**Protein abundance in wild-type mouse E14 embryonic stem cells (rows 1–284 of 4557)**

Undifferentiated wild-type E14 mouse embryonic stem cells were lysed whole and their proteins measured by label-free mass spectrometry. The measurement served as the reference for cells in which KAP1 (TRIM28) was disrupted. KAP1 is a transcriptional co-repressor with ubiquitin E3 ligase activity that works with KRAB zinc-finger proteins and heterochromatin factors such as HP1 and SETDB1, and it helps keep embryonic stem cells pluripotent.

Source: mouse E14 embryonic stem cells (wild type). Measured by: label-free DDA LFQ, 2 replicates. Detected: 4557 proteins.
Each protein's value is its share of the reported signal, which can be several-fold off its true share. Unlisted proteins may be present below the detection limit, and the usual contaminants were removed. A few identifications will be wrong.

Hsp90ab1 (Heat shock protein HSP 90-beta): 2.7%; Eno1 (Alpha-enolase): 2.1%; Actg1 (Actin, cytoplasmic 2): 2.1%; Hspa8 (Heat shock cognate 71 kDa protein): 2%; Eef1a1 (Elongation factor 1-alpha 1): 1.9%; H4c1 (Histone H4): 1.8%; H3c2 (Histone H3.2): 1.5%; Hsp90aa1 (Heat shock protein HSP 90-alpha): 1.5%; Gapdh (Glyceraldehyde-3-phosphate dehydrogenase): 1.3%; H2bc4 (Histone H2B type 1-C/E/G): 1.2%; Npm1 (Nucleophosmin): 1.1%; Ppia (Peptidyl-prolyl cis-trans isomerase A): 0.98%; Ncl (Nucleolin): 0.9%; Pkm (Pyruvate kinase PKM): 0.86%; Hspd1 (60 kDa heat shock protein, mitochondrial): 0.86%; H2ax (Histone H2AX): 0.86%; Eef2 (Elongation factor 2): 0.76%.
Tuba1b (Tubulin alpha-1B chain): 0.64%; Aldoa (Fructose-bisphosphate aldolase A): 0.62%; Hnrnpa3 (Heterogeneous nuclear ribonucleoprotein A3): 0.56%; Tubb4b (Tubulin beta-4B chain): 0.54%; Ywhae (14-3-3 protein epsilon): 0.51%; Prdx1 (Peroxiredoxin-1): 0.49%; Ldha (L-lactate dehydrogenase A chain): 0.48%; Pgk1 (Phosphoglycerate kinase 1): 0.47%; Hspa4 (Heat shock 70 kDa protein 4): 0.46%; Cfl1 (Cofilin-1): 0.45%; Atp5f1b (ATP synthase F(1) complex catalytic subunit beta, mitochondrial): 0.43%; Gm20390 (Nucleoside diphosphate kinase): 0.43%; H1-2 (Histone H1.2): 0.42%; Eif4a1 (Eukaryotic initiation factor 4A-I): 0.41%; Hnrnpa2b1 (Heterogeneous nuclear ribonucleoproteins A2/B1): 0.4%; Rplp2 (Large ribosomal subunit protein P2): 0.4%; Trim28 (Transcription intermediary factor 1-beta): 0.38%.
Rpl5 (Large ribosomal subunit protein uL18): 0.38%; Hist1h2ap (Histone H2A type 1-P): 0.38%; Eif5a (Eukaryotic translation initiation factor 5A-1): 0.37%; Cct2 (T-complex protein 1 subunit beta): 0.37%; Cct8 (T-complex protein 1 subunit theta): 0.37%; Rps27a (Ubiquitin-ribosomal protein eS31 fusion protein): 0.36%; Pfn1 (Profilin-1): 0.36%; Cct6a (T-complex protein 1 subunit zeta): 0.36%; Rps7 (Small ribosomal subunit protein eS7): 0.35%; Myh9 (Myosin-9): 0.35%; Rps3 (Small ribosomal subunit protein uS3): 0.34%; Hnrnpa1 (Heterogeneous nuclear ribonucleoprotein A1): 0.34%; Rps3a (Small ribosomal subunit protein eS1): 0.33%; Rpl3 (Large ribosomal subunit protein uL3): 0.32%; Pabpc1 (Polyadenylate-binding protein 1): 0.31%; Hspa9 (Stress-70 protein, mitochondrial): 0.31%; Lmnb1 (Lamin-B1): 0.3%.
Rpl6 (Large ribosomal subunit protein eL6): 0.3%; Rps4x (Small ribosomal subunit protein eS4): 0.29%; Cct4 (T-complex protein 1 subunit delta): 0.29%; Tcp1 (T-complex protein 1 subunit alpha): 0.28%; Cct3 (T-complex protein 1 subunit gamma): 0.28%; Atp5f1a (ATP synthase F(1) complex subunit alpha, mitochondrial): 0.27%; Rpl4 (Large ribosomal subunit protein uL4): 0.27%; Rps2 (Small ribosomal subunit protein uS5): 0.27%; Hnrnpk (Heterogeneous nuclear ribonucleoprotein K): 0.27%; Rplp1 (Large ribosomal subunit protein P1): 0.26%; Tkt (Transketolase): 0.26%; Ran (GTP-binding nuclear protein Ran): 0.26%; Cct7 (T-complex protein 1 subunit eta): 0.26%; Hsp90b1 (Endoplasmin): 0.26%; Cct5 (T-complex protein 1 subunit epsilon): 0.25%; Actn4 (Alpha-actinin-4): 0.25%; Nasp (Nuclear autoantigenic sperm protein): 0.25%.
Rplp0 (Large ribosomal subunit protein uL10): 0.25%; Hmgb2 (High mobility group protein B2): 0.25%; Set (Protein SET): 0.25%; Slc25a5 (ADP/ATP translocase 2): 0.25%; Sod1 (Superoxide dismutase [Cu-Zn]): 0.25%; H2az2 (Histone H2A.V): 0.24%; Rpl7 (Large ribosomal subunit protein uL30): 0.24%; Hnrnpu (Heterogeneous nuclear ribonucleoprotein U): 0.24%; Rpl23a (Large ribosomal subunit protein uL23): 0.24%; Stip1 (Stress-induced-phosphoprotein 1): 0.24%; Vcp (Transitional endoplasmic reticulum ATPase): 0.24%; Eef1b (Elongation factor 1-beta): 0.24%; P4hb (Protein disulfide-isomerase): 0.24%; Mybbp1a (Myb-binding protein 1A): 0.24%; Tubb5 (Tubulin beta-5 chain): 0.24%; Rps12 (Small ribosomal subunit protein eS12): 0.23%; Hspa5 (Endoplasmic reticulum chaperone BiP): 0.23%.
Hspe1 (10 kDa heat shock protein, mitochondrial): 0.23%; Rpl7a (Large ribosomal subunit protein eL8): 0.23%; Ddx5 (Probable ATP-dependent RNA helicase DDX5): 0.23%; Ywhaz (14-3-3 protein zeta/delta): 0.23%; Pgam1 (Phosphoglycerate mutase 1): 0.23%; Kpnb1 (Importin subunit beta-1): 0.22%; Rpl10a (Ribosomal protein): 0.22%; Fkbp4 (Peptidyl-prolyl cis-trans isomerase FKBP4): 0.21%; Rpl17 (Large ribosomal subunit protein uL22): 0.21%; Gdi2 (Rab GDP dissociation inhibitor beta): 0.21%; Rps8 (Small ribosomal subunit protein eS8): 0.21%; Pdia3 (Protein disulfide-isomerase A3): 0.21%; Hmgb1 (High mobility group protein B1): 0.2%; Ddx21 (Nucleolar RNA helicase 2): 0.2%; Sptan1 (Spectrin alpha chain, non-erythrocytic 1): 0.2%; Igf2bp1 (Insulin-like growth factor 2 mRNA-binding protein 1): 0.2%; Top2a (DNA topoisomerase 2-alpha): 0.2%.
Rack1 (Small ribosomal subunit protein RACK1): 0.2%; Rps6 (Small ribosomal subunit protein eS6): 0.19%; Rpl8 (Large ribosomal subunit protein uL2): 0.19%; Rpl11 (Large ribosomal subunit protein uL5): 0.19%; Mdh2 (Malate dehydrogenase, mitochondrial): 0.19%; Cltc (Clathrin heavy chain 1): 0.19%; Rpl14 (Large ribosomal subunit protein eL14): 0.19%; Ywhaq (14-3-3 protein theta): 0.19%; Flna (Filamin-A): 0.19%; Vdac1 (Non-selective voltage-gated ion channel VDAC1): 0.18%; Rps20 (Small ribosomal subunit protein uS10): 0.18%; Gart (Trifunctional purine biosynthetic protein adenosine-3): 0.18%; Akap12 (A-kinase anchor protein 12): 0.18%; Pa2g4 (Proliferation-associated protein 2G4): 0.18%; Hnrnpab (Heterogeneous nuclear ribonucleoprotein A/B): 0.18%; Rps17 (Small ribosomal subunit protein eS17): 0.18%; Calr (Calreticulin): 0.18%.
Rpl18 (Large ribosomal subunit protein eL18): 0.18%; Pcna (Proliferating cell nuclear antigen): 0.17%; Rpsa (Small ribosomal subunit protein uS2): 0.17%; Rpl27 (Large ribosomal subunit protein eL27): 0.17%; Eef1g (Elongation factor 1-gamma): 0.17%; Fasn (Fatty acid synthase): 0.16%; Serbp1 (SERPINE1 mRNA-binding protein 1): 0.16%; H2bc7 (Histone H2B type 1-F/J/L): 0.16%; Rps23 (Small ribosomal subunit protein uS12): 0.16%; Naca (Nascent polypeptide-associated complex subunit alpha): 0.15%; Hnrnpc (Heterogeneous nuclear ribonucleoproteins C1/C2): 0.15%; Ptbp1 (Polypyrimidine tract-binding protein 1): 0.15%; Rpl10 (Large ribosomal subunit protein uL16): 0.15%; Rps9 (Small ribosomal subunit protein uS4): 0.15%; Nap1l1 (Nucleosome assembly protein 1-like 1): 0.15%; Rpl22 (Large ribosomal subunit protein eL22): 0.15%; Eef1d (Elongation factor 1-delta): 0.15%.
Rpl13a (Large ribosomal subunit protein uL13): 0.15%; Uba1 (Ubiquitin-like modifier-activating enzyme 1): 0.14%; Ahcy (Adenosylhomocysteinase): 0.14%; Flnb (Filamin-B): 0.14%; Atic (Bifunctional purine biosynthesis protein ATIC): 0.14%; Ppid (Peptidyl-prolyl cis-trans isomerase D): 0.14%; H1-5 (Histone H1.5): 0.14%; Eprs1 (Bifunctional glutamate/proline--tRNA ligase): 0.14%; Gm10260 (40S ribosomal protein S18): 0.14%; Aars1 (Alanine--tRNA ligase, cytoplasmic): 0.14%; Impdh2 (Inosine-5'-monophosphate dehydrogenase 2): 0.14%; Tpt1 (Translationally-controlled tumor protein): 0.14%; Rpl12 (Large ribosomal subunit protein uL11): 0.14%; Cacybp (Calcyclin-binding protein): 0.14%; Rbbp7 (Histone-binding protein RBBP7): 0.14%; Rpl26 (Large ribosomal subunit protein uL24): 0.14%; Dstn (Destrin): 0.14%.
Hnrnpm (Heterogeneous nuclear ribonucleoprotein M): 0.14%; Rpl9 (Large ribosomal subunit protein uL6): 0.13%; Tpm3 (Tropomyosin alpha-3 chain): 0.13%; Rps14 (Small ribosomal subunit protein uS11): 0.13%; Rps15 (Small ribosomal subunit protein uS19): 0.13%; Parp1 (Poly [ADP-ribose] polymerase): 0.13%; Rps25 (Small ribosomal subunit protein eS25): 0.13%; Hnrnpl (Heterogeneous nuclear ribonucleoprotein L): 0.13%; Hnrnpd (Heterogeneous nuclear ribonucleoprotein D0): 0.13%; L1td1 (LINE-1 type transposase domain-containing protein 1): 0.13%; Sptbn1 (Spectrin beta chain, non-erythrocytic 1): 0.13%; Rpl15 (Large ribosomal subunit protein eL15): 0.13%; Rps16 (Small ribosomal subunit protein uS9): 0.13%; Tpi1 (Triosephosphate isomerase): 0.13%; Vim (Vimentin): 0.13%; Gpi (Glucose-6-phosphate isomerase): 0.12%; Psmd11 (26S proteasome non-ATPase regulatory subunit 11): 0.12%.
Calm3 (Calmodulin-3): 0.12%; Myh10 (Myosin-10): 0.12%; Nudc (Nuclear migration protein nudC): 0.12%; Kpna2 (Importin subunit alpha-1): 0.12%; Ywhag (14-3-3 protein gamma): 0.12%; Rps19 (Small ribosomal subunit protein eS19): 0.12%; Syncrip (Heterogeneous nuclear ribonucleoprotein Q): 0.12%; Ddx3x (ATP-dependent RNA helicase DDX3X): 0.12%; Eif3a (Eukaryotic translation initiation factor 3 subunit A): 0.12%; Rcc2 (Protein RCC2): 0.11%; Ipo5 (Importin-5): 0.11%; Arhgdia (Rho GDP-dissociation inhibitor 1): 0.11%; Ppa1 (Inorganic pyrophosphatase): 0.11%; Ranbp1 (Ran-specific GTPase-activating protein): 0.11%; Hnrnpf (Heterogeneous nuclear ribonucleoprotein F): 0.11%; Btf3 (Transcription factor BTF3): 0.11%; Caprin1 (Caprin-1): 0.11%.
Rars1 (Arginine--tRNA ligase, cytoplasmic): 0.11%; Kars1 (Lysine--tRNA ligase): 0.11%; Acly (ATP-citrate synthase): 0.11%; Paics (Bifunctional phosphoribosylaminoimidazole carboxylase/phosphoribosylaminoimidazole succinocarboxamide synthetase): 0.1%; Ckb (Creatine kinase B-type): 0.1%; Dhx9 (ATP-dependent RNA helicase A): 0.1%; Txn (Thioredoxin): 0.1%; Rpl27a (Large ribosomal subunit protein uL15): 0.1%; Lars1 (Leucine--tRNA ligase, cytoplasmic): 0.1%; Rpl18a (Large ribosomal subunit protein eL20): 0.1%; Rps28 (Small ribosomal subunit protein eS28): 0.1%; Ahnak (AHNAK nucleoprotein): 0.099%; Mthfd1 (C-1-tetrahydrofolate synthase, cytoplasmic): 0.099%; Rps11 (Small ribosomal subunit protein uS17): 0.099%; Rsl1d1 (Ribosomal L1 domain-containing protein 1): 0.097%; Tpr (Nucleoprotein TPR): 0.097%; Mcm3 (DNA replication licensing factor MCM3): 0.096%.
Akr1b1 (Aldo-keto reductase family 1 member B1): 0.095%; Rpl24 (Large ribosomal subunit protein eL24): 0.093%; Psat1 (Phosphoserine aminotransferase): 0.092%; Ddx39b (Spliceosome RNA helicase Ddx39b): 0.091%; C1qbp (Complement component 1 Q subcomponent-binding protein, mitochondrial): 0.09%; Rpl30 (Large ribosomal subunit protein eL30): 0.089%; H1-1 (Histone H1.1): 0.089%; Pcbp1 (Poly(rC)-binding protein 1): 0.089%; Glrx3 (Glutaredoxin-3): 0.089%; Canx (Calnexin): 0.088%; Lap3 (Cytosol aminopeptidase): 0.087%; Ca2 (Carbonic anhydrase 2): 0.086%; Cbx3 (Chromobox protein homolog 3): 0.086%; Eif2s3x (Eukaryotic translation initiation factor 2 subunit 3, X-linked): 0.085%; Supt16 (FACT complex subunit SPT16): 0.084%; Eif3c (Eukaryotic translation initiation factor 3 subunit C): 0.083%; Acadvl (Very long-chain specific acyl-CoA dehydrogenase, mitochondrial): 0.083%.
Prmt1 (Protein arginine N-methyltransferase 1): 0.083%; Hnrnpa0 (Heterogeneous nuclear ribonucleoprotein A0): 0.083%; Hint1 (Adenosine 5'-monophosphoramidase HINT1): 0.082%; Psma5 (Proteasome subunit alpha type-5): 0.082%; Rpl35 (Large ribosomal subunit protein uL29): 0.081%; Tmsb10 (Thymosin beta-10): 0.081%; Nop58 (Nucleolar protein 58): 0.08%; Ruvbl1 (RuvB-like 1): 0.08%; Cand1 (Cullin-associated NEDD8-dissociated protein 1): 0.08%; Rpl13 (Large ribosomal subunit protein eL13): 0.079%; Pdia4 (Protein disulfide-isomerase A4): 0.079%; Adh5 (Alcohol dehydrogenase class-3): 0.079%; Psmc3 (26S proteasome regulatory subunit 6A): 0.079%; Nop56 (Nucleolar protein 56): 0.078%; Prdx6 (Peroxiredoxin-6): 0.077%; Nsun2 (RNA cytosine C(5)-methyltransferase NSUN2): 0.076%; Elavl1 (ELAV-like protein 1): 0.076%.
Abce1 (ATP-binding cassette sub-family E member 1): 0.075%; Xpo1 (Exportin-1): 0.075%; Gmps (GMP synthase [glutamine-hydrolyzing]): 0.074%; Etf1 (Eukaryotic peptide chain release factor subunit 1): 0.074%; Mcm4 (DNA replication licensing factor MCM4): 0.074%; Ctnna1 (Catenin alpha-1): 0.074%; Rps15a (Small ribosomal subunit protein uS8): 0.073%; Glud1 (Glutamate dehydrogenase 1, mitochondrial): 0.073%; Ppp2r1a (Serine/threonine-protein phosphatase 2A 65 kDa regulatory subunit A alpha isoform): 0.073%; Rps21 (Small ribosomal subunit protein eS21): 0.073%; Rps24 (Small ribosomal subunit protein eS24): 0.072%; Got2 (Aspartate aminotransferase, mitochondrial): 0.072%; Dync1h1 (Cytoplasmic dynein 1 heavy chain 1): 0.072%; Fkbp3 (Peptidyl-prolyl cis-trans isomerase FKBP3): 0.071%; Krt8 (Keratin, type II cytoskeletal 8): 0.071%; Pgd (6-phosphogluconate dehydrogenase, decarboxylating): 0.071%; Actn1 (Alpha-actinin-1): 0.07%.
Eif2s2 (Eukaryotic translation initiation factor 2 subunit 2): 0.07%; Anp32a (Acidic leucine-rich nuclear phosphoprotein 32 family member A): 0.07%; St13 (Hsc70-interacting protein): 0.07%; Ilf3 (Interleukin enhancer-binding factor 3): 0.069%; Ssb (Lupus La protein homolog): 0.069%; Nono (Non-POU domain-containing octamer-binding protein): 0.069%; Eif4a3 (Eukaryotic initiation factor 4A-III): 0.068%; Sars (Serine--tRNA ligase, cytoplasmic): 0.068%; Eif3b (Eukaryotic translation initiation factor 3 subunit B): 0.067%; Psma7 (Proteasome subunit alpha type-7): 0.067%; Msh2 (DNA mismatch repair protein Msh2): 0.067%; Rpl35a (Large ribosomal subunit protein eL33): 0.067%; Sf3b1 (Splicing factor 3B subunit 1): 0.067%; Anxa6 (Annexin): 0.067%; Mcm6 (DNA replication licensing factor MCM6): 0.067%; Rpn1 (Dolichyl-diphosphooligosaccharide--protein glycosyltransferase subunit 1): 0.066%; Rbbp4 (Histone-binding protein RBBP4): 0.066%.
Psmd12 (26S proteasome non-ATPase regulatory subunit 12): 0.065%; Banf1 (Barrier-to-autointegration factor): 0.065%; Eftud2 (116 kDa U5 small nuclear ribonucleoprotein component): 0.065%; Phb1 (Prohibitin 1): 0.065%; Ddb1 (DNA damage-binding protein 1): 0.065%; Pebp1 (Phosphatidylethanolamine-binding protein 1): 0.064%; Uba2 (SUMO-activating enzyme subunit 2): 0.064%; Hdgf (Hepatoma-derived growth factor): 0.064%; Prdx2 (Peroxiredoxin-2): 0.063%; Rpl32 (Large ribosomal subunit protein eL32): 0.063%; Lrpprc (Leucine-rich PPR motif-containing protein, mitochondrial): 0.063%; Ybx3 (Y-box-binding protein 3): 0.063%.

Chaperones (HSP90, HSC70), glycolytic enzymes such as enolase, GAPDH and pyruvate kinase, the core histones and translation factors lead the ranking, as expected for fast-growing cultured cells. The values are each protein's share of the total measured signal, not absolute amounts. KAP1 itself ranks among the more abundant proteins.